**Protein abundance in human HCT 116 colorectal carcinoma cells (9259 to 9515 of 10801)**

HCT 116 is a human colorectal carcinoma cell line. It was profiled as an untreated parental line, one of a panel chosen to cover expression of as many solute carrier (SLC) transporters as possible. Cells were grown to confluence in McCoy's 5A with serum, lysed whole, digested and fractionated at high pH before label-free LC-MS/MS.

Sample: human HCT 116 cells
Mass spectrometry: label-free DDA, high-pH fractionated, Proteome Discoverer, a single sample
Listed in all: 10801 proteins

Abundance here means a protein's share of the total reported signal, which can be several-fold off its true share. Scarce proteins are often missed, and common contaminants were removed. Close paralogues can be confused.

gene name	protein id	protein name	abundance (ppm)
DNAJB5	O75953	DnaJ homolog subfamily B member 5	0.62
MBOAT1	Q6ZNC8	Membrane-bound glycerophospholipid O-acyltransferase 1	0.62
SNX24	Q9Y343	Sorting nexin-24	0.62
PODXL2	Q9NZ53	Podocalyxin-like protein 2	0.61
STK36	Q9NRP7	Serine/threonine-protein kinase 36	0.61
GNG4	P50150	Guanine nucleotide-binding protein G(I)/G(S)/G(O) subunit gamma-4	0.61
SMPDL3A	Q92484	Cyclic GMP-AMP phosphodiesterase SMPDL3A	0.61
CHPT1	Q8WUD6	Cholinephosphotransferase 1	0.61
LRIG1	Q96JA1	Leucine-rich repeats and immunoglobulin-like domains protein 1	0.61
SPIN3	Q5JUX0	Spindlin-3	0.61
CABLES2	Q9BTV7	CDK5 and ABL1 enzyme substrate 2	0.61
ZNF708	P17019	Zinc finger protein 708	0.61
RNF111	Q6ZNA4	E3 ubiquitin-protein ligase Arkadia	0.61
NAPB	Q9H115	Beta-soluble NSF attachment protein	0.61
POLQ	O75417	DNA polymerase theta	0.61
RBM48	Q5RL73	RNA-binding protein 48	0.61
ACTN3	Q08043	Alpha-actinin-3	0.61
NRK	Q7Z2Y5	Nik-related protein kinase	0.61
NAT8	Q9UHE5	N-acetyltransferase 8	0.61
DDC	P20711	Aromatic-L-amino-acid decarboxylase	0.61
STX1A	Q16623	Syntaxin-1A	0.61
DNAJC22	Q8N4W6	DnaJ homolog subfamily C member 22	0.6
LCP2	Q13094	Lymphocyte cytosolic protein 2	0.6
B4GALT6	Q9UBX8	Beta-1,4-galactosyltransferase 6	0.6
SPON1	Q9HCB6	Spondin-1	0.6
NXPH4	O95158	Neurexophilin-4	0.6
PLEKHH2	Q8IVE3	Pleckstrin homology domain-containing family H member 2	0.6
FBXL4	Q9UKA2	F-box/LRR-repeat protein 4	0.6
THRB	P10828	Thyroid hormone receptor beta	0.6
FAM171B	Q6P995	Protein FAM171B	0.6
RRAGB	Q5VZM2	Ras-related GTP-binding protein B	0.6
CX3CL1	P78423	Fractalkine	0.6
PCGF3	Q3KNV8	Polycomb group RING finger protein 3	0.6
CDC25A	P30304	M-phase inducer phosphatase 1	0.6
SFXN5	Q8TD22	Sideroflexin-5	0.6
SMPD1	P17405	Sphingomyelin phosphodiesterase	0.6
C1RL	Q9NZP8	Complement C1r subcomponent-like protein	0.6
ZNF710	Q8N1W2	Zinc finger protein 710	0.6
ZNF296	Q8WUU4	Zinc finger protein 296	0.6
ITGB2	P05107	Integrin beta-2	0.6
MBLAC1	A4D2B0	Metallo-beta-lactamase domain-containing protein 1	0.59
VAMP4	O75379	Vesicle-associated membrane protein 4	0.59
HDGFL3	Q9Y3E1	Hepatoma-derived growth factor-related protein 3	0.59
WNK4	Q96J92	Serine/threonine-protein kinase WNK4	0.59
CAB39L	Q9H9S4	Calcium-binding protein 39-like	0.59
SALL2	Q9Y467	Sal-like protein 2	0.59
ZNF200	P98182	Zinc finger protein 200	0.59
AP3B2	Q13367	AP-3 complex subunit beta-2	0.58
AFM	P43652	Afamin	0.58
SLAIN1	Q8ND83	SLAIN motif-containing protein 1	0.58
CES2	O00748	Cocaine esterase	0.58
MIDN	Q504T8	Midnolin	0.58
OVOL2	Q9BRP0	Transcription factor Ovo-like 2	0.58
FSTL3	O95633	Follistatin-related protein 3	0.58
IKZF5	Q9H5V7	Zinc finger protein Pegasus	0.58
POLR3K	Q9Y2Y1	DNA-directed RNA polymerase III subunit RPC10	0.58
PCGF1	Q9BSM1	Polycomb group RING finger protein 1	0.58
N4BP3	O15049	NEDD4-binding protein 3	0.58
GBP4	Q96PP9	Guanylate-binding protein 4	0.57
FGFBP1	Q14512	Fibroblast growth factor-binding protein 1	0.57
FBXO31	Q5XUX0	F-box only protein 31	0.57
OLFM4	Q6UX06	Olfactomedin-4	0.57
ZNF737	O75373	Zinc finger protein 737	0.57
SLC39A4	Q6P5W5	Zinc transporter ZIP4	0.57
DYRK2	Q92630	Dual specificity tyrosine-phosphorylation-regulated kinase 2	0.57
LAMA4	Q16363	Laminin subunit alpha-4	0.57
CENPX	A8MT69	Centromere protein X	0.57
ATMIN	O43313	ATM interactor	0.57
ALG8	Q9BVK2	Dolichyl pyrophosphate Glc1Man9GlcNAc2 alpha-1,3-glucosyltransferase	0.57
S1PR2	O95136	Sphingosine 1-phosphate receptor 2	0.57
LRFN4	Q6PJG9	Leucine-rich repeat and fibronectin type-III domain-containing protein 4	0.57
FAM234B	A2RU67	Protein FAM234B	0.57
RNF17	Q9BXT8	RING finger protein 17	0.57
TRIM8	Q9BZR9	E3 ubiquitin-protein ligase TRIM8	0.56
FIRRM	Q9NSG2	FIGNL1-interacting regulator of recombination and mitosis	0.56
THY1	P04216	Thy-1 membrane glycoprotein	0.56
CALHM2	Q9HA72	Calcium homeostasis modulator protein 2	0.56
LDLRAD3	Q86YD5	Low-density lipoprotein receptor class A domain-containing protein 3	0.56
TMEM129	A0AVI4	E3 ubiquitin-protein ligase TM129	0.56
DACH1	Q9UI36	Dachshund homolog 1	0.56
ZNF611	Q8N823	Zinc finger protein 611	0.56
TSHZ3	Q63HK5	Teashirt homolog 3	0.56
ZNF329	Q86UD4	Zinc finger protein 329	0.56
ERG28	Q9UKR5	Ergosterol biosynthetic protein 28 homolog	0.56
TOMM40L	Q969M1	Mitochondrial import receptor subunit TOM40B	0.56
TBL1Y	Q9BQ87	F-box-like/WD repeat-containing protein TBL1Y	0.56
KIAA1586	Q9HCI6	E3 SUMO-protein ligase KIAA1586	0.56
H2AX	P16104	Histone H2AX	0.56
CGRRF1	Q99675	Cell growth regulator with RING finger domain protein 1	0.55
PIGW	Q7Z7B1	Glucosaminyl-phosphatidylinositol-acyltransferase PIGW	0.55
PRDM4	Q9UKN5	PR domain zinc finger protein 4	0.55
ZSCAN5A	Q9BUG6	Zinc finger and SCAN domain-containing protein 5A	0.55
LRRC49	Q8IUZ0	Leucine-rich repeat-containing protein 49	0.55
ZNF234	Q14588	Zinc finger protein 234	0.55
SERPINE1	P05121	Plasminogen activator inhibitor 1	0.55
TRAK1	Q9UPV9	Trafficking kinesin-binding protein 1	0.55
CD74	P04233	HLA class II histocompatibility antigen gamma chain	0.55
SEMA3F	Q13275	Semaphorin-3F	0.55
SPPL3	Q8TCT6	Signal peptide peptidase-like 3	0.55
SESN2	P58004	Sestrin-2	0.55
BCAS4	Q8TDM0	Breast carcinoma-amplified sequence 4	0.55
CCDC80	Q76M96	Coiled-coil domain-containing protein 80	0.55
MKRN3	Q13064	E3 ubiquitin-protein ligase makorin-3	0.55
CTDSP2	O14595	Carboxy-terminal domain RNA polymerase II polypeptide A small phosphatase 2	0.55
PGBD1	Q96JS3	PiggyBac transposable element-derived protein 1	0.55
EPN3	Q9H201	Epsin-3	0.55
DYNLT2B	Q8WW35	Dynein light chain Tctex-type protein 2B	0.55
TCAF2	A6NFQ2	TRPM8 channel-associated factor 2	0.55
NEURL3	Q96EH8	E3 ubiquitin-protein ligase NEURL3	0.55
SUSD1	Q6UWL2	Sushi domain-containing protein 1	0.54
TCEANC2	Q96MN5	Transcription elongation factor A N-terminal and central domain-containing protein 2	0.54
TMEM79	Q9BSE2	Transmembrane protein 79	0.54
NBL1	P41271	Neuroblastoma suppressor of tumorigenicity 1	0.54
SLC7A7	Q9UM01	Y+L amino acid transporter 1	0.54
SFI1	A8K8P3	Protein SFI1 homolog	0.54
ADORA2B	P29275	Adenosine receptor A2b	0.54
HINFP	Q9BQA5	Histone H4 transcription factor	0.54
LONRF3	Q496Y0	LON peptidase N-terminal domain and RING finger protein 3	0.54
KCTD13	Q8WZ19	BTB/POZ domain-containing adapter for CUL3-mediated RhoA degradation protein 1	0.54
ZFP3	Q96NJ6	Zinc finger protein 3 homolog	0.53
P2RX7	Q99572	P2X purinoceptor 7	0.53
ATG4A	Q8WYN0	Cysteine protease ATG4A	0.53
NPDC1	Q9NQX5	Neural proliferation differentiation and control protein 1	0.53
TLX3	O43711	T-cell leukemia homeobox protein 3	0.53
METRN	Q9UJH8	Meteorin	0.53
TM2D1	Q9BX74	TM2 domain-containing protein 1	0.53
SGCB	Q16585	Beta-sarcoglycan	0.53
ASB9	Q96DX5	Ankyrin repeat and SOCS box protein 9	0.53
REEP2	Q9BRK0	Receptor expression-enhancing protein 2	0.53
C12orf60	Q5U649	Uncharacterized protein C12orf60	0.53
BNC2	Q6ZN30	Zinc finger protein basonuclin-2	0.53
HSH2D	Q96JZ2	Hematopoietic SH2 domain-containing protein	0.53
UFSP1	Q6NVU6	Ufm1-specific protease 1	0.53
RECK	O95980	Reversion-inducing cysteine-rich protein with Kazal motifs	0.53
C4BPA	P04003	C4b-binding protein alpha chain	0.53
CCNI	Q14094	Cyclin-I	0.53
CCNE1	P24864	G1/S-specific cyclin-E1	0.52
CAMTA2	O94983	Calmodulin-binding transcription activator 2	0.52
CPEB1	Q9BZB8	Cytoplasmic polyadenylation element-binding protein 1	0.52
ARL6IP6	Q8N6S5	ADP-ribosylation factor-like protein 6-interacting protein 6	0.52
FAM3D	Q96BQ1	Protein FAM3D	0.52
FAM124A	Q86V42	Protein FAM124A	0.52
BCL6	P41182	B-cell lymphoma 6 protein	0.52
PROSER3	Q2NL68	Proline and serine-rich protein 3	0.52
IER5	Q5VY09	Immediate early response gene 5 protein	0.52
ACTL8	Q9H568	Actin-like protein 8	0.52
STRA6	Q9BX79	Receptor for retinol uptake STRA6	0.51
TMEM45B	Q96B21	Transmembrane protein 45B	0.51
IFTAP	Q86VG3	Intraflagellar transport-associated protein	0.51
TNFAIP8L3	Q5GJ75	Tumor necrosis factor alpha-induced protein 8-like protein 3	0.51
ZNF562	Q6V9R5	Zinc finger protein 562	0.51
IL7R	P16871	Interleukin-7 receptor subunit alpha	0.51
LRP3	O75074	Low-density lipoprotein receptor-related protein 3	0.51
ZNF398	Q8TD17	Zinc finger protein 398	0.51
C11orf52	Q96A22	Uncharacterized protein C11orf52	0.51
MYB	P10242	Transcriptional activator Myb	0.51
ZNF134	P52741	Zinc finger protein 134	0.51
GNA14	O95837	Guanine nucleotide-binding protein subunit alpha-14	0.51
KATNBL1	Q9H079	KATNB1-like protein 1	0.51
BRDT	Q58F21	Bromodomain testis-specific protein	0.51
ZNF276	Q8N554	Zinc finger protein 276	0.51
ZNF700	Q9H0M5	Zinc finger protein 700	0.51
NATD1	Q8N6N6	Protein NATD1	0.51
PERP	Q96FX8	p53 apoptosis effector related to PMP-22	0.51
SLC25A35	Q3KQZ1	Solute carrier family 25 member 35	0.51
C1QTNF2	Q9BXJ5	Complement C1q tumor necrosis factor-related protein 2	0.5
SLC22A23	A1A5C7	Solute carrier family 22 member 23	0.5
DEAF1	O75398	Deformed epidermal autoregulatory factor 1 homolog	0.5
ALX1	Q15699	ALX homeobox protein 1	0.5
TRIB3	Q96RU7	Tribbles homolog 3	0.5
IL27RA	Q6UWB1	Interleukin-27 receptor subunit alpha	0.5
ZNF699	Q32M78	Zinc finger protein 699	0.5
BCL11A	Q9H165	BCL11 transcription factor A	0.5
DCLRE1B	Q9H816	5' exonuclease Apollo	0.5
SOX6	P35712	Transcription factor SOX-6	0.5
PGPEP1	Q9NXJ5	Pyroglutamyl-peptidase 1	0.5
UBALD1	Q8TB05	UBA-like domain-containing protein 1	0.5
PGGHG	Q32M88	Protein-glucosylgalactosylhydroxylysine glucosidase	0.5
RALGPS1	Q5JS13	Ras-specific guanine nucleotide-releasing factor RalGPS1	0.5
ZNF362	Q5T0B9	Zinc finger protein 362	0.5
MFSD1	Q9H3U5	Lysosomal dipeptide transporter MFSD1	0.5
PMEPA1	Q969W9	Protein TMEPAI	0.5
C11orf24	Q96F05	Uncharacterized protein C11orf24	0.49
AMPH	P49418	Amphiphysin	0.49
F13A1	P00488	Coagulation factor XIII A chain	0.49
PADI1	Q9ULC6	Protein-arginine deiminase type-1	0.49
CHN2	P52757	Beta-chimaerin	0.49
ARL16	Q0P5N6	ADP-ribosylation factor-like protein 16	0.49
CT83	Q5H943	Kita-kyushu lung cancer antigen 1	0.49
HOXA11	P31270	Homeobox protein Hox-A11	0.49
SLITRK6	Q9H5Y7	SLIT and NTRK-like protein 6	0.49
TRPV4	Q9HBA0	Transient receptor potential cation channel subfamily V member 4	0.49
TRIM15	Q9C019	E3 ubiquitin-protein ligase TRIM15	0.49
SCAND1	P57086	SCAN domain-containing protein 1	0.49
TMPRSS4	Q9NRS4	Transmembrane protease serine 4	0.49
ERCC6L2	Q5T890	DNA excision repair protein ERCC-6-like 2	0.48
ITIH5	Q86UX2	Inter-alpha-trypsin inhibitor heavy chain H5	0.48
FBXO44	Q9H4M3	F-box only protein 44	0.48
KIAA1549	Q9HCM3	UPF0606 protein KIAA1549	0.48
SORCS1	Q8WY21	VPS10 domain-containing receptor SorCS1	0.48
SOX18	P35713	Transcription factor SOX-18	0.48
TM7SF3	Q9NS93	Transmembrane 7 superfamily member 3	0.48
ZC3H12C	Q9C0D7	Probable ribonuclease ZC3H12C	0.48
TUBB8	Q3ZCM7	Tubulin beta-8 chain	0.48
IRF1	P10914	Interferon regulatory factor 1	0.48
SESN3	P58005	Sestrin-3	0.48
RHOQ	P17081	Rho-related GTP-binding protein RhoQ	0.48
HDAC10	Q969S8	Polyamine deacetylase HDAC10	0.48
DNAJC24	Q6P3W2	DnaJ homolog subfamily C member 24	0.48
SWSAP1	Q6NVH7	ATPase SWSAP1	0.48
EEIG2	Q5T8I3	EEIG family member 2	0.48
ZNF557	Q8N988	Zinc finger protein 557	0.47
PLEKHG5	O94827	Pleckstrin homology domain-containing family G member 5	0.47
ZNF286A	Q9HBT8	Zinc finger protein 286A	0.47
H1-3	P16402	Histone H1.3	0.47
ZNF414	Q96IQ9	Zinc finger protein 414	0.47
SLC24A5	Q71RS6	Sodium/potassium/calcium exchanger 5	0.47
PCDH7	O60245	Protocadherin-7	0.47
SFRP1	Q8N474	Secreted frizzled-related protein 1	0.47
THAP1	Q9NVV9	THAP domain-containing protein 1	0.47
HES6	Q96HZ4	Transcription cofactor HES-6	0.47
ERAP2	Q6P179	Endoplasmic reticulum aminopeptidase 2	0.47
PSEN2	P49810	Presenilin-2	0.47
THBS3	P49746	Thrombospondin-3	0.47
REX1BD	Q96EN9	Required for excision 1-B domain-containing protein	0.47
ZFPM2	Q8WW38	Zinc finger protein ZFPM2	0.47
PRUNE2	Q8WUY3	Protein prune homolog 2	0.47
CDKN2C	P42773	Cyclin-dependent kinase 4 inhibitor C	0.47
MTERF2	Q49AM1	Transcription termination factor 2, mitochondrial	0.47
HOXA9	P31269	Homeobox protein Hox-A9	0.47
USP27X	A6NNY8	Ubiquitin carboxyl-terminal hydrolase 27	0.47
ESYT3	A0FGR9	Extended synaptotagmin-3	0.46
ZNF888	P0CJ79	Zinc finger protein 888	0.46
GLYCTK	Q8IVS8	Glycerate kinase	0.46
ATPSCKMT	Q6P4H8	ATP synthase subunit C lysine N-methyltransferase	0.46
ATP8B2	P98198	Phospholipid-transporting ATPase ID	0.46
HIVEP2	P31629	Transcription factor HIVEP2	0.46
E2F2	Q14209	Transcription factor E2F2	0.46
HOXB13	Q92826	Homeobox protein Hox-B13	0.46
XRCC2	O43543	DNA repair protein XRCC2	0.46
FAM131B	Q86XD5	Protein FAM131B	0.46
MTRFR	Q9H3J6	Mitochondrial translation release factor in rescue	0.46
FAM168B	A1KXE4	Myelin-associated neurite-outgrowth inhibitor	0.46
FAT2	Q9NYQ8	Protocadherin Fat 2	0.46
EPHA7	Q15375	Ephrin type-A receptor 7	0.46
RNF223	E7ERA6	RING finger protein 223	0.46
SPRING1	Q9H741	SREBP regulating gene protein	0.46
KLK6	Q92876	Kallikrein-6	0.46
LMBRD2	Q68DH5	G-protein coupled receptor-associated protein LMBRD2	0.46
ING2	Q9H160	Inhibitor of growth protein 2	0.45
FUT1	P19526	Galactoside alpha-(1,2)-fucosyltransferase 1	0.45
HHEX	Q03014	Hematopoietically-expressed homeobox protein HHEX	0.45
KCNG1	Q9UIX4	Voltage-gated potassium channel regulatory subunit KCNG1	0.45
ICOSLG	O75144	ICOS ligand	0.45
ARRDC3	Q96B67	Arrestin domain-containing protein 3	0.45
TRO	Q12816	Trophinin	0.45
GRK3	P35626	G protein-coupled receptor kinase 3	0.45